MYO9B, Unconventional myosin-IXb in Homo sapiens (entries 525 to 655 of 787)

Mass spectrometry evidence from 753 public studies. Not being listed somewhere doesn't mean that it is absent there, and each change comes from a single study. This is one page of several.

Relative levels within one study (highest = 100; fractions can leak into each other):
RPE1 cells 100, HCT116 cells 66, U2OS cells 54, HEK293T cells 38
SK-MEL-2 cells 100, NCI-H1975 cells 83, SK-MEL-147 cells 80, LPS141 cells 73, down to BLM cells 44
SW1990 cells 100, PANC-1 cells 87, MIA PaCa-2 cells 74, Panc 10.05 cells 57, down to HPAC cells 43
GAMG cells 100, HEK293 cells 81, RKO cells 65, K562 cells 50, down to LNCaP cells 5
MOLM-16 cells 100, NOMO-1 cells 28, K562 cells 26
fractions of HEK293T cells: whole 100, microsomes 82, REEP5-positive ER membrane vesicles 57

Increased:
gefitinib (48 h) vs untreated, both with control siRNA — human A431 epidermoid carcinoma cells — 1.3× (n=3)
adrenocortical tumour vs normal adrenal tissue — adrenal gland tissue from children — 1.5× (n=32)
BT-549 triple-negative breast cancer cells vs non-tumorigenic MCF-10A cells — human BT-549 breast cancer cells vs human MCF-10A breast epithelial cells — 3.7× (n=9)
hESC-macrophage engraftment vs no macrophages, day 3 — engineered cardiac microtissues from human embryonic stem cell-derived cardiomyocytes and fibroblasts — 1.5× (n=7)
FBL knockdown vs scrambled control, 48 h — cultured human cells — 1.3× (n=3)
FBL knockdown vs scrambled control, 96 h — cultured human cells — 1.5× (n=3)
WEHI-092 (10 µM, 6 h) vs DMSO — human DLD-1 colorectal cancer cells — 1.5× (n=5)
WEHI-092 (6 h) vs DMSO — human DLD-1 colorectal adenocarcinoma cells — 1.5× (n=5)
embryoid body differentiation vs undifferentiated stem cells — embryoid bodies differentiated from human HS980 embryonic stem cells vs human HS980 embryonic stem cells — 1.4× (n=3)
TGFB1 (10 ng/mL, 48 h) vs untreated — human HCCLM3 hepatocellular carcinoma cells — 1.9× (n=3)
COX6B1 knockout vs wild type — human HEK293 cells — 1.8× (n=3)
ATP5F1B knockout vs wild type — human HEK293 cells — 1.5× (n=3)
iPSC-derived endothelial cells (day 21) vs undifferentiated iPSCs — human iPSC-derived endothelial cells vs human induced pluripotent stem cells — 3.2× (n=3)
day 17 of differentiation vs day 0 — human induced pluripotent stem cells differentiated into keratinocytes in culture — 1.8× (n=5)
hepatocellular carcinoma tumor vs adjacent non-tumor tissue — liver tissue from patients with hepatocellular carcinoma — 2× (n=124)
M1 macrophages vs monocytes — monocyte-derived myeloid cells from healthy human blood donors vs monocytes from healthy human blood donors — 2.6× (n=3)
M2 macrophages vs monocytes — monocyte-derived myeloid cells from healthy human blood donors vs monocytes from healthy human blood donors — 3.1× (n=3)
TGF-β1 (10 days) vs untreated — human MCF10A cells — 1.4× (n=2)
long-term estrogen-deprived (LTED) cells in their own estrogen-free medium vs parental cells in normal medium — human MCF7 breast cancer cells — 1.7× (n=3)
long-term estrogen deprivation vs parental regular medium — human MCF7 breast cancer cells — 1.6× (n=3)
PC3 prostate cancer cells vs benign RWPE-1 cells, both in MEM — human PC3 prostate cancer cells vs human RWPE-1 benign prostate epithelial cells — 2× (n=3)
hypoxia (1% O2, 24 h) vs normoxia (20% O2, 24 h) — primary proximal tubular epithelial cells cultured from human kidney — 1.3× (n=3)
12 h after enzymatic dissociation vs undissociated monolayer — human induced pluripotent stem cell-derived retinal pigment epithelium monolayers — 1.3× (n=3)
48 h after enzymatic dissociation vs undissociated monolayer — human induced pluripotent stem cell-derived retinal pigment epithelium monolayers — 1.5× (n=3)
10 µM TBBPA vs DMSO (8 days) — in vitro differentiated human SGBS adipocytes — 1.6× (n=4)
FT671 vs DMSO, undifferentiated — human SH-SY5Y neuroblastoma cells — 1.6× (n=3)
Sertoli cell only syndrome vs obstructive azoospermia with normal spermatogenesis — formalin-fixed paraffin-embedded testis biopsies from men with azoospermia — 3× (n=9)
40 nM bis-HTE-dd-cGAMP for 18 h vs untreated — human THP-1 monocytic cells — 1.6× (n=4)
PMA-differentiated M0 macrophages vs undifferentiated THP-1 monocytes — PMA-differentiated human THP-1 macrophages vs human THP-1 cells — 2.1× (n=3)

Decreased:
CR-1-31-B (10 nM, 36 h) vs DMSO — human A375 melanoma cells — 1.8× (n=4)
CR-1-31-B (10 nM, 36 h) vs DMSO — BRAF-inhibitor-resistant human A375R melanoma cells selected with PLX4032 — 1.5× (n=4)
EBV infection (2 days) vs uninfected — primary B cells isolated from human peripheral blood and cultured — 1.8× (n=3)
EBV infection (4 days) vs uninfected — primary B cells isolated from human peripheral blood and cultured — 1.7× (n=3)
EBV infection (7 days) vs uninfected — primary B cells isolated from human peripheral blood and cultured — 1.3× (n=3)
cortical organoids (IDMA medium) vs undifferentiated iPSCs — 10-week cortical organoids differentiated from human induced pluripotent stem cells vs human induced pluripotent stem cells (UCLiOO017-A-1 line) — 13× (n=3)
cortical organoids (BrainPhys medium) vs undifferentiated iPSCs — 10-week cortical organoids differentiated from human induced pluripotent stem cells vs human induced pluripotent stem cells (UCLiOO017-A-1 line) — 16× (n=3)
conversion into adipocyte-like cells vs non-converted fibroblasts — normal human dermal fibroblasts cultured in vitro — 2× (n=6)
14 days of differentiation (PBS) vs undifferentiated — human neural stem cells differentiated in culture for 14 days vs human neural stem cells in culture — 1.7× (n=3)
30 days of differentiation vs undifferentiated stem cells — human neocortex-derived neuroepithelial stem cell cultures — 4.2× (n=3)
60 days of differentiation vs undifferentiated stem cells — human neocortex-derived neuroepithelial stem cell cultures — 7.5× (n=3)
90 days of differentiation vs undifferentiated stem cells — human neocortex-derived neuroepithelial stem cell cultures — 4.2× (n=3)
120 days of differentiation vs undifferentiated stem cells — human neocortex-derived neuroepithelial stem cell cultures — 2.7× (n=2)
rosiglitazone vs solvent control — adipocytes differentiated in culture from stromal vascular fraction cells of human subcutaneous adipose tissue — 2.1× (n=7)
neoplastic parenchyma vs histologically healthy acinar parenchyma — microdissected parenchymal regions of pancreas from pancreatic ductal adenocarcinoma patients — 1.9× (n=9)
MG132 vs DMSO in cysteine-free medium — human HEK293T cells — 2.3× (n=4)
DMAG-17 (3 days) vs untreated — proliferative early-passage human IMR90 lung fibroblasts — 1.7× (n=3)
day 7 of neuronal induction vs undifferentiated iPSCs — human iPSC-derived cells carrying doxycycline-inducible NGN2, cultured feeder-free — 3.2× (n=3)
day 14 of neuronal induction vs undifferentiated iPSCs — human iPSC-derived cells carrying doxycycline-inducible NGN2, cultured feeder-free — 1.8× (n=3)
iPSC 201B7 vs parental dermal fibroblasts — human induced pluripotent stem cells 201B7 vs human dermal fibroblasts HDF1388 in culture — 3.7× (n=3)
day 7 of neuronal differentiation vs undifferentiated iPSCs — human KOLF2.1J iPSCs differentiated into neurons in culture — 3.2× (n=5)
day 10 of neuronal differentiation vs undifferentiated iPSCs — human KOLF2.1J iPSCs differentiated into neurons in culture — 9.9× (n=5)
day 14 of neuronal differentiation vs undifferentiated iPSCs — human KOLF2.1J iPSCs differentiated into neurons in culture — 1.7× (n=5)
day 21 of neuronal differentiation vs undifferentiated iPSCs — human KOLF2.1J iPSCs differentiated into neurons in culture — 6.2× (n=5)
day 7 of differentiation vs day 0 iPSCs — human Ff-I01 iPSCs differentiated into hepatocyte-like cells in 2D culture — 2.1× (n=3)
day 9 of differentiation vs day 0 iPSCs — human Ff-I01 iPSCs differentiated into hepatocyte-like cells in 2D culture — 1.5× (n=3)
day 11 of differentiation vs day 0 iPSCs — human Ff-I01 iPSCs differentiated into hepatocyte-like cells in 2D culture — 1.4× (n=3)
day 17 of differentiation vs day 0 iPSCs — human Ff-I01 iPSCs differentiated into hepatocyte-like cells in 2D culture — 1.5× (n=2)
imatinib-resistant ImR vs parental K562, both drug-free — human K562 chronic myeloid leukemia cells and their imatinib-resistant derivative ImR — 1.3× (n=4)
MALAT1 knockdown vs negative control — human LM3 hepatocellular carcinoma cells — quantified only in control (n=3)
LNCaP prostate cancer cells vs benign RWPE-1 cells, both in MEM — human LNCaP prostate cancer cells vs human RWPE-1 benign prostate epithelial cells — 2.3× (n=3)
interferon gamma (M1 polarisation) vs M-CSF-only control — surface proteins of human monocyte-derived macrophages differentiated in culture from CD14+ blood monocytes — 2.1× (n=2)
M1 polarization (LPS + IFN-gamma) vs M2 polarization (IL-4 + IL-13) — in vitro polarized macrophages derived from blood monocytes of healthy donors — 1.6× (n=3)
day 10 vs day 1 of differentiation, without IGF1 — primary human myotubes differentiated in culture from skeletal muscle myoblasts in serum-free medium — 2.7× (n=4)
day 10 vs day 1 of differentiation, with IGF1 — primary human myotubes differentiated in culture from skeletal muscle myoblasts in serum-free medium — 2.2× (n=4)
radioresistant OE33R vs parental radiosensitive OE33P — human OE33 oesophageal adenocarcinoma cells — 1.6× (n=4)
500 nM brequinar (7 days) vs DMSO — human PaTu-8902 pancreatic cancer cells — 1.3× (n=3)
5 uM brequinar (7 days) vs DMSO — human PaTu-8902 pancreatic cancer cells — 1.3× (n=3)
long-term zinc treatment vs untreated — human PC-3 prostate cancer cells — 1.8× (n=3)
Semliki Forest virus infection vs mock — human THP-1 cells — 1.7× (n=4)
32 °C vs 37 °C in non-silencing control cells — human U-2 OS osteosarcoma cells — 2.3× (n=4)
TBXT-inhibiting DARPin D4 vs control DARPin E3_5, both with non-targeting sgRNA — human UM-Chor1 chordoma cells expressing Cas9 — 2× (n=3)
TBXT-inhibiting DARPin D4 vs control DARPin E3_5, both with IGFBP3 knockout — human UM-Chor1 chordoma cells expressing Cas9 — 1.8× (n=3)

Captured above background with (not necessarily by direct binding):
3xFLAG-AMBRA1 pull-down vs 3xFLAG alone — anti-FLAG pull-downs from human BT-12 atypical teratoid rhabdoid tumor cells — 2.2× (n=5)
TCL1A antibody pull-down vs IgG isotype control — immunoprecipitates from human chronic lymphocytic leukemia cells vs immunoprecipitates from human B-cell lysates — quantified only in CLL TCL1A IP (n=3)
GFP-NRBP1 pull-down vs wild-type cells (no GFP), both treated with 0.5 M sorbitol for 30 min — anti-GFP pull-downs from human HEK293 cells — 2.1× (n=5, technical repeats)
MCP-VP16x2-BEL1 pull-down vs unfused MCP pull-down — anti-FLAG pull-downs from human HEK293T cells expressing dCas9 and a CXCR4-targeting gRNA — quantified only in VP16x2-BEL1 (n=4)
MCP-VIRF2-ICP4-11-MLLx3 pull-down vs unfused MCP pull-down — anti-FLAG pull-downs from human HEK293T cells expressing dCas9 and a CXCR4-targeting gRNA — quantified only in VIRF2-ICP4-MLLx3 (n=4)
POU5F1B-HA pull-down vs GFP control — anti-HA pull-downs from human HT29 colorectal cancer cells with doxycycline-induced transgene — 2.6× (n=3)
GFP-WDFY2 pull-down vs GFP alone — GFP-Trap pull-downs from human hTERT-RPE1 cells stably expressing GFP-WDFY2 vs GFP-Trap pull-downs from human hTERT-RPE1 cells stably expressing GFP — quantified only in GFP-WDFY2 (n=3)
AS25 monobody pull-down vs HA4 Y87A control monobody pull-down — streptavidin pull-downs with biotinylated monobodies from human K562 cell lysate — 14× (n=3)
GFP-PRICKLE1 pull-down vs GFP alone — anti-GFP pull-downs from human MDA-MB-231 breast cancer cells stably expressing GFP or GFP-PRICKLE1 — quantified only in GFP-PRICKLE1 (n=2)
IFNAR2-TurboID vs Lyn11-GFP-TurboID, no IFN-α2 — streptavidin pull-downs of biotinylated proteins from human MRC-5/hTERT lung fibroblasts expressing TurboID fusions — 6.3× (n=3)
IFNAR2-TurboID vs Lyn11-GFP-TurboID, both with IFN-α2 for 20 min — streptavidin pull-downs of biotinylated proteins from human MRC-5/hTERT lung fibroblasts expressing TurboID fusions — 4× (n=3)
IFNAR2-TurboID vs Lyn11-GFP-TurboID, both with IFN-α2 for 60 min — streptavidin pull-downs of biotinylated proteins from human MRC-5/hTERT lung fibroblasts expressing TurboID fusions — 5.2× (n=3)
anti-KMT9α pull-down vs rabbit IgG — anti-rabbit IgG and antibody pull-downs from human PC-3M prostate cancer cells — quantified only in KMT9α IP (n=3)
Flag-Tet2CD pull-down vs empty vector pull-down — anti-FLAG pull-downs from human SW620 colon cancer cells — 2.4× (n=3, technical repeats)
surface-biotinylated capture vs control capture, normoxia — streptavidin pull-downs from human U87MG glioma cells — quantified only in Surface normoxia (n=3)
endocytosed biotinylated capture vs control capture, normoxia — streptavidin pull-downs from human U87MG glioma cells — quantified only in Endocytosed normoxia (n=3)

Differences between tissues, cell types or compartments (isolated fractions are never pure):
late vs early endosomes, infected without amphotericin B — Homo sapiens A549 cells — 1.6× lower (n=3)
cancer-associated fibroblasts vs cancer cell lines — Homo sapiens — 2.4× higher (n=3)
nucleus vs cytosol, resting cells — Homo sapiens CD4+ T cells — 1.6× lower (n=3)
membrane/organelle fraction vs cytosol, resting cells — Homo sapiens CD4+ T cells — 1.4× lower (n=3)
cultured fibroblasts vs cultured keratinocytes — Homo sapiens — 2.7× higher (n=5)
embryonic stem cells vs foreskin fibroblasts — Homo sapiens — quantified only in Fibroblasts (n=3)
fibroblasts vs iPSCs — Homo sapiens — 2.5× higher (n=3)
foreskin fibroblasts vs H9 embryonic stem cells — Homo sapiens — 1.8× higher (n=3)
foreskin fibroblasts vs HS980 embryonic stem cells — Homo sapiens — 2× higher (n=3)
hepatic stellate cells vs hepatocytes — Homo sapiens — quantified only in Stellate cells (n=3)
HUVECs vs iPSCs — Homo sapiens — 3.3× higher (n=3)
left atrium vs left ventricle — human heart tissue biopsies from patients undergoing mitral valve surgery — 6.4× higher (n=3)
RKO cells vs iPSCs — Homo sapiens — 1.3× lower (n=3)
RS4;11 B-ALL cells vs EBV B lymphoblastoid cells — Homo sapiens cell surface — 2.6× lower (n=3)

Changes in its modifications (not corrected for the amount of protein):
S1043 phosphorylation (Q13459): 30 min anti-IgM stimulation vs unstimulated, both with DMSO solvent — human BL-2 Burkitt lymphoma cells — 1.8× higher (n=2)
S1043 phosphorylation (Q13459): USP7 inhibitor (2 h) vs untreated — human retinal pigment epithelial cells — 1.6× higher (n=3)
S1045 phosphorylation (Q13459): 30 min anti-IgM stimulation vs unstimulated, both with DMSO solvent — human BL-2 Burkitt lymphoma cells — 1.4× higher (n=2)
S1114 phosphorylation (Q13459): CT45 siRNA vs control siRNA, carboplatin — human 59M ovarian cancer cells — 1.9× higher (n=4)
S1114 phosphorylation (Q13459): cisplatin for 24 h vs untreated, V5-CT45 cells — human OVCAR5 ovarian cancer cells — 1.8× higher (n=4)
S1115 phosphorylation (Q13459): MRTX1257 (24 h) vs DMSO — human MIA PaCa-2 pancreatic cancer cells — 1.4× lower (n=4)
S1115 phosphorylation (Q13459): okadaic acid vs untreated — human retinal pigment epithelial cells — 1.3× lower (n=3)
S1115 phosphorylation (Q13459): 2 µM rosiglitazone vs solvent control — differentiated human SGBS adipocytes at day 12 — 2.5× lower (n=4)
S1122 phosphorylation (Q13459): 4 days vs 0 min of differentiation — human pluripotent stem cells differentiating into cerebral organoids — 1.4× lower (n=4)
S1122 phosphorylation (Q13459): 8 days vs 0 min of differentiation — human pluripotent stem cells differentiating into cerebral organoids — 1.3× lower (n=4)
S1242 phosphorylation (Q13459): MRTX1257 (72 h) vs DMSO — human NCI-H358 lung cancer cells — 1.3× higher (n=4)
S1242 phosphorylation (Q13459): 10% serum (10 min) vs untreated — human HaCaT cells — 2.4× lower (n=4)
S1242 phosphorylation (Q13459): 10% serum (10 min) vs untreated — human ML-1 cells — 1.9× lower (n=4)
S1253 phosphorylation (Q13459): 10% serum (10 min) vs untreated — human DLD-1 cells — 2.2× higher (n=4)
S1253 phosphorylation (Q13459): 10% serum (10 min) vs untreated — human ML-1 cells — 2.9× higher (n=4)
S1253 phosphorylation (Q13459): SCF (8 min) vs untreated — human skin-derived mast cells cultured from skin — 4× higher (n=3)
S1253 phosphorylation (Q13459): SCF (30 min) vs untreated — human skin-derived mast cells cultured from skin — 4× higher (n=3)
S1253 phosphorylation (Q13459): SCF (8 min) vs untreated — human skin-derived mast cells cultured from foreskin tissue — 4× higher (n=3)
S1253 phosphorylation (Q13459): SCF (30 min) vs untreated — human skin-derived mast cells cultured from foreskin tissue — 4× higher (n=3)
S1261 phosphorylation (Q13459): CT45 siRNA vs control siRNA, untreated — human 59M ovarian cancer cells — 2.2× higher (n=4)
S1267 phosphorylation (Q13459): 30 min anti-IgM stimulation vs unstimulated, both with DMSO solvent — human BL-2 Burkitt lymphoma cells — 1.9× higher (n=2)
S1267 phosphorylation (Q13459): CRP-XL (10 µg/ml, 5 min) vs resting — washed blood platelets from healthy adult volunteers — 1.4× lower (n=5)
S1267 phosphorylation (Q13459): 10% serum (10 min) vs untreated — human BT-474 cells — 1.8× lower (n=4)